# Drosophila melanogaster Tim9b, Mitochondrial import inner membrane translocase subunit Tim10B [Q9Y0V3]

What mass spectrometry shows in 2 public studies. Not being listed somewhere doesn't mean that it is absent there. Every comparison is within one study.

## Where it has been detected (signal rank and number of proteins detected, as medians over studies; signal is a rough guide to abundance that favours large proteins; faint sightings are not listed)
- larva: rank 390 of 5000 (1 study)
- prepupa: rank 1600 of 6900 (1 study)
- testis: rank 2900 of 5700 (1 study)